Title: MGAL_10B052237 Oligomycin sensitivity conferral protein in Mytilus galloprovincialis

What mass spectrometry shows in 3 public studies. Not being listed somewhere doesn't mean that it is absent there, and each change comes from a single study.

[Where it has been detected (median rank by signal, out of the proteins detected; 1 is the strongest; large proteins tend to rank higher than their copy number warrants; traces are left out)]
- oocytes — #71 of 2700 (1 study)
- gill — #320 of 3600 (1 study)
- hemocytes — #460 of 1100 (1 study)